**ALDH1A3, Retinaldehyde dehydrogenase 3 in Homo sapiens (entries 1 to 257 of 515)**

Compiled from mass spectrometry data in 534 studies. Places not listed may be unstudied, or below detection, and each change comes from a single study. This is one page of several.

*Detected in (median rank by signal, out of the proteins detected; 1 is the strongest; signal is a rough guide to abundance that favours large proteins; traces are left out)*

  low-grade serous ovarian cancer cells — rank 16 of 3400 (1 study)
  H226 cells — rank 16 of 3100 (1 study)
  bronchial epithelial cells (Homo sapiens with Severe acute respiratory syndrome coronavirus 2) — rank 34 of 5400 (1 study)
  luminal progenitor cells — rank 38 of 5800 (1 study)
  bronchial epithelial cells (Homo sapiens with Severe acute respiratory syndrome-related coronavirus) — rank 42 of 5400 (1 study)
  WM239A cells — rank 55 of 7200 (1 study)
  OKF6/TERT1 cells — rank 49 of 4100 (1 study)
  organotypic epidermis — rank 69 of 6700 (1 study)
  OE33 cells — rank 60 of 4600 (2 studies, 41 to 78)
  urothelial cells — rank 86 of 7500 (1 study)
  urothelial cells (Homo sapiens with BK polyomavirus) — rank 89 of 7500 (1 study)
  PC-3 cells — rank 80 of 5800 (10 studies, middle half 70 to 170)
  AsPC-1 cells — rank 77 of 4000 (3 studies, 53 to 150)
  HPAC cells — rank 61 of 2400 (3 studies, 58 to 99)
  keratinocytes — rank 82 of 4000 (5 studies, 58 to 870)
  low-grade serous ovarian carcinoma cell lines — rank 97 of 5500 (1 study)
  SCC61 cells — rank 84 of 3300 (1 study)
  ARPE-19 cells — rank 140 of 8300 (1 study)
  pancreatic cancer cell lines — rank 90 of 3500 (1 study)
  BT40 cells — rank 100 of 4600 (1 study)
  CFPAC-1 cells — rank 79 of 2200 (2 studies, 76 to 82)
  bronchial epithelial cells — rank 100 of 3700 (3 studies, 85 to 270)
  LN-229 cells — rank 78 of 2000 (2 studies, 38 to 120)
  SNU-C5 cells (Homo sapiens with Escherichia coli) — rank 170 of 9100 (1 study)
  iPSC-derived retinal pigment epithelium — rank 160 of 7600 (1 study)
  Calu-3 cells (Homo sapiens with Severe acute respiratory syndrome coronavirus 2) — rank 170 of 7400 (4 studies, 34 to 240)
  SW1990 cells — rank 160 of 7000 (1 study)
  pancreatic ductal adenocarcinoma cells — rank 77 of 1400 (1 study)
  DKFZ-BT40 cells — rank 150 of 5600 (1 study)
  SNU-C5 cells — rank 180 of 8000 (1 study)
  Hs 766T cells — rank 100 of 2400 (2 studies, 72 to 130)
  HBEC3-KT cells — rank 140 of 4600 (1 study)
  JSQ-3 cells — rank 120 of 3300 (1 study)
  BxPC-3 cells — rank 130 of 3300 (3 studies, 130 to 170)
  PEO1 cells — rank 190 of 6300 (1 study)
  PL45 cells — rank 130 of 2500 (1 study)
  medulla oblongata — rank 150 of 2900 (1 study)
  A375 cells — rank 210 of 5500 (15 studies, middle half 160 to 290)
  A431/CCKBR cells — rank 180 of 3500 (1 study)
  retinal pigment epithelium — rank 250 of 7100 (1 study)
  urothelial tumor cells — rank 190 of 3700 (1 study)
  MDA-MB-436 cells — rank 130 of 1600 (1 study)
  Capan-2 cells — rank 160 of 2400 (3 studies, 63 to 430)
  HPAF-II cells — rank 170 of 2700 (3 studies, 82 to 210)
  N/TERT keratinocytes — rank 220 of 4700 (1 study)
  C-28/I2 cells — rank 200 of 3800 (1 study)
  SU.86.86 cells — rank 300 of 7900 (1 study)
  JHOC-5 cells — rank 280 of 6900 (2 studies, 93 to 470)
  PC-3 and PC-3M cells — rank 180 of 2600 (1 study)
  MDA-MB-468 cells — rank 270 of 5600 (5 studies, 16 to 1300)
  urothelial tumoroids — rank 230 of 3800 (1 study)
  epidermal keratinocytes — rank 140 of 1300 (1 study)
  BT-20 cells — rank 290 of 6000 (2 studies, 260 to 330)
  tear fluid — rank 190 of 2400 (7 studies, 95 to 350)
  OECM-1 cells — rank 320 of 6700 (1 study)
  HGEK-16 gingival keratinocytes (Homo sapiens with Aggregatibacter actinomycetemcomitans) — rank 230 of 3300 (1 study)
  ocular surface — rank 170 of 1600 (1 study)
  RT-112 cells — rank 210 of 2600 (2 studies, 92 to 340)
  alveolar type 2 epithelial cells — rank 220 of 2600 (1 study)
  ABC-1 cells — rank 250 of 3300 (1 study)
  HGEK-16 gingival keratinocytes (Homo sapiens with Aggregatibacter aphrophilus) — rank 250 of 3300 (1 study)
  A375R cells — rank 340 of 5600 (1 study)
  cultured breast cell line — rank 380 of 6900 (1 study)
  prostate cancer organoids — rank 390 of 7100 (1 study)
  medulloblastoma — rank 390 of 7200 (1 study)
  skin organoid epidermis — rank 390 of 7100 (1 study)
  tear fluid and conjunctival cells — rank 150 of 1100 (1 study)
  SK-MEL-147 cells — rank 420 of 8000 (1 study)
  HCC1937 cells — rank 310 of 4100 (1 study)
  SGBS preadipocytes — rank 250 of 2600 (1 study)
  HaCaT cells (Homo sapiens with Human alphaherpesvirus 1) — rank 400 of 5800 (1 study)
  SW1463 cells — rank 490 of 8600 (1 study)
  Calu-3 cells — rank 460 of 7400 (2 studies, 120 to 800)
  melanoma — rank 460 of 7300 (3 studies, 360 to 1100)
  HaCaT cells — rank 260 of 2300 (10 studies, middle half 200 to 400)
  MelJuSo cells — rank 400 of 5000 (2 studies, 160 to 640)
  colon cancer cells — rank 440 of 6100 (1 study)
  BPH1 cells — rank 230 of 1600 (1 study)
  intrahepatic cholangiocarcinoma cell lines — rank 300 of 2700 (1 study)
  thyroid — rank 280 of 2200 (1 study)
  HGEK-16 gingival keratinocytes — rank 340 of 3100 (1 study)
  RMG-1 cells — rank 310 of 2500 (1 study)
  A431 cells — rank 500 of 6200 (4 studies, 170 to 1000)
  HGEK-16 gingival keratinocytes (Homo sapiens with Aggregatibacter aphrophilus with Aggregatibacter actinomycetemcomitans) — rank 370 of 3300 (1 study)
  HCT116 cells — rank 470 of 5400 (31 studies, middle half 310 to 750)
  SK-MEL-28 cells — rank 670 of 11000 (1 study)
  VM-Cub-1 cells — rank 320 of 2400 (1 study)
  GAMG cells — rank 540 of 7000 (2 studies, 480 to 600)
  MD55A3 cells — rank 580 of 7700 (1 study)
  N/TERT-1 keratinocytes — rank 560 of 6900 (1 study)
  pelvis bone marrow — rank 510 of 5500 (1 study)
  seminal vesicle — rank 300 of 1800 (1 study)
  temporal lobe — rank 430 of 3800 (1 study)
  cervical squamous cell carcinoma cells — rank 600 of 6300 (1 study)
  MIA PaCa-2 cells — rank 550 of 5200 (12 studies, middle half 370 to 850)
  ES-2 cells — rank 550 of 4800 (1 study)
  KM12SM cells — rank 650 of 6700 (1 study)
  RPE1 cells — rank 450 of 3000 (5 studies, 200 to 820)
  H292 cells — rank 340 of 1700 (1 study)
  H441 cells — rank 750 of 7700 (2 studies, 640 to 860)
  KM12C cells — rank 710 of 6800 (1 study)
  SW480 cells — rank 730 of 6700 (8 studies, middle half 570 to 940)
  prostate — rank 450 of 2500 (4 studies, 230 to 2600)
  vertebra bone marrow — rank 670 of 5400 (1 study)
  MSTO-211H spheroids — rank 180 of 360 (1 study)
  hTERT RPE-1 cells — rank 790 of 7100 (3 studies, 370 to 1300)
  U-87 MG cells — rank 670 of 5200 (4 studies, 200 to 1100)
  testis — rank 600 of 3900 (2 studies, 590 to 610)
  NCI-H1568 cells — rank 830 of 7200 (1 study)
  Panc-1 cells — rank 720 of 5300 (7 studies, 510 to 2700)
  PNT1A cells — rank 750 of 5300 (1 study)
  head and neck squamous cell carcinoma tumor — rank 1000 of 9200 (1 study)
  EBC-1 cells — rank 900 of 7100 (1 study)
  bone marrow mesenchymal stem cells — rank 570 of 2900 (2 studies, 490 to 660)
  placenta barrier model — rank 910 of 7000 (1 study)
  SUIT-2 cells — rank 520 of 2300 (2 studies, 320 to 720)
  mammary epithelial and breast cancer cell lines — rank 720 of 4300 (1 study)
  HPDE cells — rank 560 of 2500 (1 study)
  CuFi-5 cells — rank 670 of 3700 (1 study)
  HLE-B3 cells — rank 760 of 4600 (1 study)
  HBLAK cells — rank 550 of 2400 (1 study)
  ovary — rank 670 of 3600 (2 studies, 460 to 880)
  Ishikawa cells — rank 710 of 3900 (1 study)
  U251 cells — rank 850 of 5400 (1 study)
  sperm — rank 750 of 4000 (7 studies, 250 to 1400)
  skeletal muscle myotubes — rank 690 of 3400 (2 studies, 560 to 810)
  HCC827 cells — rank 790 of 4500 (2 studies, 210 to 1400)
  KYSE-270 cells — rank 1100 of 8300 (1 study)
  T24 cells — rank 790 of 4400 (4 studies, 300 to 1500)
  cancer cell lines — rank 980 of 6600 (1 study)
  skin fibroblasts — rank 780 of 4100 (4 studies, 300 to 1400)
  pancreatic cancer cells — rank 1000 of 7000 (2 studies, 580 to 1500)
  SW480 and SW620 cells — rank 750 of 3700 (1 study)
  jejunal enteroids — rank 1000 of 6700 (1 study)
  dental pulp — rank 380 of 870 (1 study)
  thoracic aorta — rank 1100 of 6800 (1 study)
  seminal plasma — rank 360 of 780 (1 study)
  SQ20B cells — rank 770 of 3200 (1 study)
  WPMY-1 cells — rank 760 of 3100 (1 study)
  MCF10A cells — rank 1100 of 6800 (6 studies, 700 to 3200)
  prostate cancer cells — rank 940 of 4500 (2 studies, 850 to 1000)
  liver endothelial cells — rank 1300 of 8400 (1 study)
  renal proximal tubular epithelial cells — rank 1100 of 6400 (1 study)
  bone marrow stromal stem cells — rank 870 of 3700 (1 study)
  prostate tumor orthograft (Homo sapiens with Mus musculus) — rank 740 of 2700 (1 study)
  SCaBER cells — rank 1100 of 5400 (1 study)
  BEAS-2B cells — rank 990 of 4400 (2 studies, 440 to 1500)
  semen — rank 540 of 1300 (2 studies, 500 to 580)
  renal proximal tubular epithelial cells (Homo sapiens with BK polyomavirus) — rank 1200 of 6400 (1 study)
  testicular peritubular cells — rank 520 of 1200 (1 study)
  trigeminal ganglion — rank 740 of 2300 (1 study)
  brown adipocytes — rank 850 of 3100 (1 study)
  DKFZ-BT66 cells — rank 1200 of 5700 (1 study)
  limbal epithelial stem cells — rank 1000 of 4100 (1 study)
  pleura — rank 1200 of 5500 (1 study)
  Tig120 fibroblasts — rank 970 of 3500 (1 study)
  cartilage chondrocytes — rank 920 of 3100 (1 study)
  hepatic stellate cells — rank 1400 of 6400 (1 study)
  parietal cortex — rank 1100 of 3700 (1 study)
  dermal fibroblasts — rank 1200 of 4500 (6 studies, 770 to 3100)
  uterine fluid — rank 870 of 2400 (1 study)
  PSN1 cells — rank 1700 of 8900 (1 study)
  nasal secretions — rank 660 of 1400 (1 study)
  nasal mucosa — rank 1100 of 4000 (1 study)
  NCI-H292 cells — rank 820 of 2000 (1 study)
  PANC-1 and stellate cell co-culture — rank 880 of 2200 (1 study)
  adipocytes — rank 1200 of 3700 (2 studies, 740 to 1600)
  A549 cells (Homo sapiens with Simian adenovirus Y25 with Severe acute respiratory syndrome coronavirus 2) — rank 1500 of 6400 (1 study)
  LPS141 cells — rank 1600 of 6600 (1 study)
  gastric cancer cell lines — rank 1700 of 7500 (1 study)
  frontal cortex — rank 1200 of 3900 (2 studies, 710 to 1700)
  MKN cells — rank 930 of 2200 (1 study)
  jejunal mucosa — rank 1600 of 6400 (1 study)
  articular chondrocytes — rank 1700 of 7200 (1 study)
  liver — rank 1400 of 4800 (7 studies, 92 to 4200)
  intracellular in epithelial cells (Pseudomonas aeruginosa with Homo sapiens) — rank 1300 of 4200 (1 study)
  colon submucosa/wall — rank 1100 of 3000 (1 study)
  H4 cells — rank 1500 of 5100 (1 study)
  cancer-associated fibroblasts — rank 1700 of 6400 (1 study)
  ileum — rank 1300 of 3500 (1 study)
  K029A cells — rank 1700 of 6300 (1 study)
  anus — rank 1100 of 2600 (1 study)
  valve interstitial cells — rank 1900 of 7600 (1 study)
  breast cell lines — rank 1100 of 2300 (1 study)
  SNU-423 cells — rank 1800 of 6600 (1 study)
  dental pulp stem cells — rank 1500 of 4400 (1 study)
  synovial membrane — rank 1900 of 7000 (1 study)
  pheochromocytoma cells — rank 1400 of 3600 (1 study)
  pericytes — rank 1900 of 6500 (1 study)
  enteroids — rank 1900 of 6300 (1 study)
  HPNE cells — rank 1700 of 4900 (1 study)
  midbrain organoids — rank 1900 of 6300 (1 study)
  urine — rank 1200 of 2400 (2 studies, 1100 to 1300)
  teratoma — rank 1400 of 3400 (1 study)
  nasal epithelium ALI culture (Homo sapiens with Severe acute respiratory syndrome coronavirus 2) — rank 1600 of 4300 (1 study)
  A549 cells (Homo sapiens with Severe acute respiratory syndrome coronavirus 2) — rank 1600 of 4100 (4 studies, 1300 to 2100)
  MDA-MB-415 cells — rank 1600 of 4000 (1 study)
  cholangiocytes — rank 2100 of 7500 (1 study)
  sputum — rank 1100 of 2000 (1 study)
  colon organoids — rank 1800 of 5100 (2 studies, 310 to 3300)
  SiHa cells (Homo sapiens with Human papillomavirus type 16) — rank 1600 of 3900 (1 study)
  KGN cells — rank 1600 of 4100 (3 studies, 730 to 2900)
  pancreatic islets — rank 1800 of 4700 (1 study)
  dermal microvascular endothelial cells — rank 2100 of 6700 (2 studies, 1200 to 3100)
  143B cells — rank 1800 of 4500 (1 study)
  granulosa cells — rank 1700 of 4200 (2 studies, 1500 to 1900)
  SUIT-2.028 cells — rank 1100 of 1700 (1 study)
  pericytes (Homo sapiens with Human immunodeficiency virus 1 with Severe acute respiratory syndrome coronavirus 2) — rank 2100 of 6500 (1 study)
  EGI-1 cells — rank 2000 of 5800 (1 study)
  pericytes (Homo sapiens with Severe acute respiratory syndrome coronavirus 2) — rank 2200 of 6500 (1 study)
  pancreatic tumor — rank 1900 of 5100 (2 studies, 1600 to 2300)
  lung adenocarcinoma cells — rank 2300 of 7100 (2 studies, 1200 to 3400)
  metastatic pancreatic ductal adenocarcinoma tumor — rank 2300 of 7000 (1 study)
  embryoid bodies — rank 2600 of 9000 (1 study)
  subcutaneous adipose tissue — rank 1900 of 4800 (2 studies, 270 to 3500)
  gingival crevicular fluid (Homo sapiens with microbial community) — rank 1400 of 2500 (1 study)
  LNCaP cells — rank 2000 of 5300 (2 studies, 1300 to 2600)
  HCT-15 cells — rank 2100 of 5900 (2 studies, 2000 to 2200)
  nasal epithelium ALI culture — rank 1800 of 4300 (1 study)
  OE19 cells — rank 1600 of 3200 (1 study)
  fibroblastic foci — rank 1500 of 2700 (1 study)
  SKOV3-IP1 cells — rank 2300 of 6300 (1 study)
  SK-BR-3 cells — rank 1700 of 3200 (1 study)
  22Rv1 cells — rank 2200 of 5800 (2 studies, 1700 to 2700)
  aortic endothelial cells — rank 2700 of 8600 (1 study)
  skin — rank 1700 of 3400 (5 studies, 120 to 3700)
  HepG2 cells — rank 2600 of 7800 (7 studies, 250 to 5700)
  KM12L4a cells — rank 2200 of 5600 (1 study)
  coronary artery endothelial cells — rank 2000 of 4700 (3 studies, 1300 to 2500)
  patient-derived tumoroids — rank 2400 of 6600 (1 study)
  visceral adipose tissue — rank 1400 of 2400 (2 studies, 1300 to 1500)
  skeletal muscle fibers — rank 1700 of 3200 (1 study)
  MO3.13 cells — rank 1300 of 2000 (1 study)
  lung microvascular endothelial cells — rank 2000 of 4600 (1 study)
  fibroblasts — rank 2100 of 4700 (2 studies, 1100 to 3100)
  HFFF-TERT fibroblasts (Homo sapiens with Human betaherpesvirus 5) — rank 2700 of 7800 (1 study)
  lung tumor — rank 2500 of 6600 (3 studies, 1500 to 3000)
  left ventricle — rank 2400 of 6100 (2 studies, 1800 to 3000)
  meibomian gland carcinoma cells — rank 1900 of 3800 (1 study)
  breast — rank 2500 of 6600 (2 studies, 1800 to 3100)
  3D bone model — rank 1800 of 3300 (1 study)
  skeletal muscle — rank 1900 of 3800 (2 studies, 1400 to 2400)
  MCF7 cells — rank 2600 of 7200 (4 studies, 1800 to 5100)
  pancreatic stroma — rank 2300 of 5300 (1 study)
  cultured cancer cells — rank 2900 of 8300 (1 study)
  glioblastoma cells — rank 2600 of 6700 (2 studies, 1600 to 3600)
  iPSC-derived midbrain progenitor cells — rank 2700 of 6700 (1 study)
  iPSC-derived macrophages — rank 2600 of 6400 (2 studies, 1800 to 3500)
  Caki-2 cells — rank 1900 of 3300 (1 study)
  A-498 cells — rank 2400 of 5300 (2 studies, 2200 to 2600)
  SW620 cells — rank 2900 of 7300 (2 studies, 2200 to 3600)
  lung — rank 3200 of 8800 (3 studies, 1500 to 3700)
  ovarian carcinoma — rank 2300 of 4400 (1 study)
  KM12 cells — rank 2600 of 5500 (2 studies, 900 to 4200)
  A549 cells — rank 2800 of 6500 (21 studies, middle half 1900 to 3600)
  vertebra — rank 2600 of 5700 (1 study)
  liver sinusoidal endothelial cells — rank 2900 of 6800 (1 study)